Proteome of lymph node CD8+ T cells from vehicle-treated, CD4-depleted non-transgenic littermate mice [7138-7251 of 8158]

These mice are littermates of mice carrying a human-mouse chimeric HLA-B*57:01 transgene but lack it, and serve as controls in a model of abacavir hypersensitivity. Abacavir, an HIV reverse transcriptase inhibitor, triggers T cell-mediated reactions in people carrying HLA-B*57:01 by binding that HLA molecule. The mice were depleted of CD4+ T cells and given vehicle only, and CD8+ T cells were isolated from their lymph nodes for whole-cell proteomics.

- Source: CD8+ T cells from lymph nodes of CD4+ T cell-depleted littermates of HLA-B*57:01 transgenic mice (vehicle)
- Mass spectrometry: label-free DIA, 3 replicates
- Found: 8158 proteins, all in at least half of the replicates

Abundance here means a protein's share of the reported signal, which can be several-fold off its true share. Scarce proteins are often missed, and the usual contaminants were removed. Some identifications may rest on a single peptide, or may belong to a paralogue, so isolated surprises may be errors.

- Cenpl [Q3U3S3]; 1.5 ppm
- Lrrc42 [Q8R2U7]; 1.5 ppm
- Chst10 [Q6PGK7]; 1.5 ppm
- Kcnma1 [Q08460]; 1.4 ppm
- Usp22 [Q5DU02]; 1.4 ppm
- Acvr1b [Q61271]; 1.4 ppm
- Phtf1 [Q9QZ09]; 1.4 ppm, detected in 2 of 3
- Cenpi [Q8K1K4]; 1.4 ppm
- Abcc5 [Q9R1X5]; 1.4 ppm
- Scin [Q60604]; 1.4 ppm
- Cd209d [Q91ZW8]; 1.4 ppm
- App [P12023]; 1.4 ppm
- Slco3a1 [Q8R3L5]; 1.4 ppm
- Axl [Q00993]; 1.4 ppm, detected in 2 of 3
- Itga1 [Q3V3R4]; 1.4 ppm
- Ar [P19091]; 1.4 ppm
- Mier3 [Q3UHF3]; 1.4 ppm, detected in 2 of 3
- Samtor [Q8BXK4]; 1.4 ppm
- Cd4 [P06332]; 1.4 ppm
- Arl5c [Q6P068]; 1.4 ppm
- Fam177a1 [Q8BR63]; 1.4 ppm
- Q9D9H8, Mitochondrial protein C2orf69 homolog; 1.4 ppm
- Aen [Q9CZI9]; 1.4 ppm
- Thnsl2 [Q80W22]; 1.4 ppm
- Ebpl [Q9D0P0]; 1.4 ppm
- Camsap2 [Q8C1B1]; 1.4 ppm
- Rrn3 [B2RS91]; 1.4 ppm
- Pnpla6 [Q3TRM4]; 1.4 ppm
- Pals1 [Q9JLB2]; 1.4 ppm
- Rhoq [Q8R527]; 1.4 ppm
- Slc25a26 [Q5U680]; 1.4 ppm
- Ndc80 [Q9D0F1]; 1.4 ppm
- Aggf1 [Q7TN31]; 1.4 ppm
- Herc6 [F2Z461]; 1.4 ppm
- Ccdc28b [Q8CEG5]; 1.4 ppm
- Homez [Q80W88]; 1.4 ppm
- Sfi1 [Q3UZY0]; 1.4 ppm
- Sac3d1 [A6H687]; 1.4 ppm
- Ccnd3 [P30282]; 1.4 ppm
- Rabl2 [E9Q9D5]; 1.4 ppm
- Ttl [P38585]; 1.4 ppm
- Znf277 [E9Q6D6]; 1.4 ppm
- Tp53bp2 [Q8CG79]; 1.4 ppm
- Cdca5 [Q9CPY3]; 1.4 ppm
- Klf7 [Q99JB0]; 1.4 ppm
- Taf1d [Q9D4V4]; 1.4 ppm
- Ssh3 [Q8K330]; 1.4 ppm
- Gins4 [Q99LZ3]; 1.4 ppm
- Cxcr4 [P70658]; 1.4 ppm
- Slx1b [Q8BX32]; 1.4 ppm
- Znrf2 [Q71FD5]; 1.4 ppm
- Itgb3bp [Q9CQ82]; 1.4 ppm
- Selenow [P63300]; 1.4 ppm, detected in 2 of 3
- Chst12 [Q99LL3]; 1.4 ppm
- Plcd1 [Q8R3B1]; 1.4 ppm
- Pirb [P97484]; 1.4 ppm
- Acsl6 [Q91WC3]; 1.4 ppm
- Slc25a42 [Q8R0Y8]; 1.4 ppm
- Nfix [P70257]; 1.4 ppm
- Slc2a8 [Q9JIF3]; 1.4 ppm
- Klf6 [O08584]; 1.4 ppm
- Rps6kc1 [Q8BLK9]; 1.4 ppm
- Ap1s3 [Q7TN05]; 1.4 ppm
- Cxcl9 [P18340]; 1.4 ppm
- Chac2 [Q9CQG1]; 1.4 ppm
- Plcl1 [Q3USB7]; 1.4 ppm
- Mtcp1 [Q60945]; 1.4 ppm
- Pax5 [Q02650]; 1.4 ppm
- Psmc3ip [O35047]; 1.3 ppm
- Tdrkh [Q80VL1]; 1.3 ppm
- Slc6a6 [O35316]; 1.3 ppm
- Epdr1 [Q99M71]; 1.3 ppm
- Pex26 [Q8BGI5]; 1.3 ppm
- Homer1 [Q9Z2Y3]; 1.3 ppm
- Naip2 [Q9QUK4]; 1.3 ppm
- Nudt15 [Q8BG93]; 1.3 ppm
- Unc119 [Q9Z2R6]; 1.3 ppm
- Chmp1b2 [Q9CQD4]; 1.3 ppm
- P18526, Ig heavy chain V region 345; 1.3 ppm
- Atg16l2 [Q6KAU8]; 1.3 ppm
- Jade1 [Q6ZPI0]; 1.3 ppm
- S100a9 [P31725]; 1.3 ppm
- Brip1 [Q5SXJ3]; 1.3 ppm
- Dcaf6 [Q9DC22]; 1.3 ppm
- Prc1 [Q99K43]; 1.3 ppm, detected in 2 of 3
- Clec6a [Q9JKF4]; 1.3 ppm
- Raver2 [Q7TPD6]; 1.3 ppm
- Irf8 [P23611]; 1.3 ppm
- Renbp [P82343]; 1.3 ppm
- Mtnap1 [Q6PIX9]; 1.3 ppm
- Armh3 [Q6PD19]; 1.3 ppm
- Med9 [Q8VCS6]; 1.3 ppm
- Tmem242 [Q8VCR3]; 1.3 ppm
- Serpini1 [O35684]; 1.3 ppm
- Tomm7 [Q9D173]; 1.3 ppm
- Cd151 [O35566]; 1.3 ppm, detected in 2 of 3
- Vps37c [Q8R105]; 1.3 ppm
- Uhmk1 [P97343]; 1.3 ppm
- Tbc1d24 [Q3UUG6]; 1.3 ppm
- Hsbp1 [Q9CQZ1]; 1.3 ppm
- Epcam [Q99JW5]; 1.3 ppm
- Mansc4 [Q3UU94]; 1.3 ppm
- Myl1 [P05977]; 1.3 ppm, detected in 2 of 3
- Cdca7 [Q9D0M2]; 1.3 ppm
- Inppl1 [Q6P549]; 1.3 ppm
- Mllt10 [O54826]; 1.3 ppm
- Agtpbp1 [Q641K1]; 1.3 ppm
- Thap7 [Q8VCZ3]; 1.3 ppm
- Zdhhc15 [Q8BGJ0]; 1.3 ppm
- Rpusd1 [Q8VCZ8]; 1.3 ppm
- Znf827 [Q505G8]; 1.3 ppm
- Ttc19 [Q8CC21]; 1.3 ppm
- Disc1 [Q811T9]; 1.3 ppm
- Atg14 [Q8CDJ3]; 1.3 ppm